Mus musculus Serine/threonine-protein kinase greatwall (Mastl) [Q8C0P0]

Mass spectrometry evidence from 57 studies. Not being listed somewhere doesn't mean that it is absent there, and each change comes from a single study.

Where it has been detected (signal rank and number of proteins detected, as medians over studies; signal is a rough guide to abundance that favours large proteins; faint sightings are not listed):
• round spermatids; rank 790 of 5200 (1 study)
• 1-cell embryo; rank 1200 of 2500 (1 study)
• late 1-cell embryo; rank 1900 of 5200 (2 studies, 1100 to 2700)
• oocytes; rank 1800 of 3700 (1 study)
• MII oocytes; rank 2300 of 5200 (2 studies, 1200 to 3400)
• Th17 cells; rank 2500 of 6000 (1 study)
• full-grown oocytes; rank 2200 of 4200 (1 study)
• late 2-cell embryo; rank 2400 of 5200 (2 studies, 1400 to 3400)
• MH22a cells; rank 2800 of 6300 (1 study)
• muscle stem cells; rank 3100 of 6900 (1 study)
• embryonic stem cells; rank 3000 of 6100 (11 studies, middle half 2700 to 3900)
• E0771 cells; rank 3300 of 6000 (1 study)
• spermatogonia; rank 3600 of 7300 (1 study)
• tenocytes; rank 3400 of 6200 (1 study)
• B cells; rank 4000 of 7500 (1 study)
• colon epithelial cells; rank 3100 of 4700 (1 study)
• pluripotent stem cells; rank 3900 of 7000 (1 study)
• B16-F10 cells; rank 4100 of 7400 (1 study)
• bone marrow-derived macrophages; rank 4300 of 7800 (1 study)
• lymph node T cells; rank 4200 of 7000 (1 study)
• gastruloids; rank 3800 of 5500 (1 study)
• NIH-3T3 cells; rank 3900 of 5700 (1 study)
• spermatocytes; rank 4500 of 7000 (1 study)
• embryonic fibroblasts; rank 4500 of 6900 (5 studies, 3300 to 5000)
• Th2 cells; rank 4700 of 7200 (2 studies, 4600 to 4800)
• posterior presomitic mesoderm; rank 4900 of 7400 (1 study)
• somites; rank 5000 of 7500 (1 study)
• anterior presomitic mesoderm; rank 5200 of 7500 (1 study)

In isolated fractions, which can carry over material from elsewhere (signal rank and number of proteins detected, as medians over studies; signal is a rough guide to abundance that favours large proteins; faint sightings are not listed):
• embryonic stem cells, chromatin; rank 1100 of 6100 (2 studies, 870 to 1200)

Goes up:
• anti-IgM + IL-4 (40 h) vs naive — B cells purified from lymph nodes of adult C57BL/6 mice — quantified only in IgM + IL-4 (n=3)
• CD3/CD28 stimulation for 48 h vs not stimulated, Foxk1 knockout — CD8+ T cells from wild-type mice — quantified only in KO 48 h (n=4)
• DSS colitis day 10 vs healthy — decellularized extracellular matrix of colon from mice — 4.8x (n=5)
• epiblast-like stem cells (72 h) vs 2iL ground state — mouse E14Tg2a embryonic stem cells — 1.9x (n=3)
• 4 weeks vs 1 week of age — kidney of C57BL/6J mice — 2.3x (n=10)
• late 1-cell embryo vs MII oocyte — mouse oocytes and preimplantation embryos — 1.6x (n=3)
• tirapazamine-resistant subline (kept in 5 µM tirapazamine) vs parental line — mouse MH22a hepatoma cells — 1.4x (n=3)
• postnatal day 15 vs day 10 — oocytes isolated from mouse ovaries — 5.6x (n=6)

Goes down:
• TLR9 ligand added vs none, in wild-type B cells stimulated with anti-IgM and anti-CD40 — splenic CD23+ B cells from mice, purified and stimulated in vitro — 1.6x (n=4)
• TLR9 ligand added vs none, in Rock1 knockout B cells stimulated with anti-IgM and anti-CD40 — splenic CD23+ B cells from mice, purified and stimulated in vitro — 1.9x (n=4)
• Compound 27 Elovl1 inhibitor (7 days) vs vehicle — membrane fraction of bone marrow cells from INR leukemic mice co-cultured with bone marrow endothelial cells — quantified only in 7 d vehicle (n=3)
• CD3/CD28 activation for 24 h vs non-stimulated, empty vector — primary CD4+ T cells from mice transduced with an empty vector — 1.9x (n=4)
• CD3/CD28 activation for 48 h vs non-stimulated, empty vector — primary CD4+ T cells from mice transduced with an empty vector — 1.8x (n=4)
• 120 h vs 0 h — mouse embryonic stem cell-derived gastruloids — 2.6x (n=3)
• late 2-cell embryo vs late 1-cell embryo — mouse oocytes and preimplantation embryos — 1.6x (n=3)
• Neisseria OMVs (50 µg/mL, 24 h) vs PBS — mouse macrophages in culture — 3.7x (n=3)
• osmotic stress (sucrose 450 mosm/L, 24 h) vs control medium, both Bpgm knockdown — mouse embryonic fibroblast (MEF) cells — 2.3x (n=5)
• 4F mini-oocytes (day 21) vs in vivo fully grown oocytes — oocyte-like cells (mini-oocytes) induced in culture from mouse embryonic stem cells vs fully grown oocytes collected from ovaries of mice — quantified only in In vivo oocytes (n=3)
• zygotene vs leptotene spermatocytes — sorted male germ cells from mouse testis — 2.8x (n=3)

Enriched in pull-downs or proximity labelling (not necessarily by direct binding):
• ATG7(2) pull-down vs empty vector pull-down — anti-FLAG pull-downs from Atg7 knockout mouse embryonic fibroblasts — quantified only in ATG7(2) bait (n=3)
• EdU pulse-chase (2 h) vs DMSO control with 2 h chase — streptavidin pull-downs of EdU-labelled DNA-bound proteins from murine polyomavirus-infected C57 mouse embryonic fibroblasts — quantified only in Chase EdU (n=5)
• FLAG-Eif4a2 PTC pull-down vs empty FLAG vector — anti-FLAG pull-downs from Eif4a2-knockout mouse embryonic stem cells — 3.7x (n=3)
• biotin-labelled p300 proximity pull-down vs no-biotin control — streptavidin pull-downs from mouse embryonic stem cells expressing a p300 proximity-labelling fusion — 6.4x (n=6)
• biotin-labelled p300 proximity pull-down vs no-biotin control — streptavidin pull-downs from mouse gastruloids expressing a p300 proximity-labelling fusion — 2.5x (n=3)
• MCM2-TurboID pull-down vs control — streptavidin pull-downs of biotinylated proteins from S-phase synchronized mouse NIH3T3 cells — quantified only in MCM2 (n=2)

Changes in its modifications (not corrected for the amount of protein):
• S545 phosphorylation (Q8C0P0): Ybx1 shRNA knockdown vs non-targeting shRNA — mouse Ba/F3 pro-B cells expressing JAK2 V617F — 1.8x higher (n=4)
• S545 phosphorylation (Q8C0P0): HBSS starvation (1 h) vs fed DMEM, in ULK1-re-expressing cells — ULK1/ULK2 double knockout mouse embryonic fibroblasts — 1.7x higher (n=5)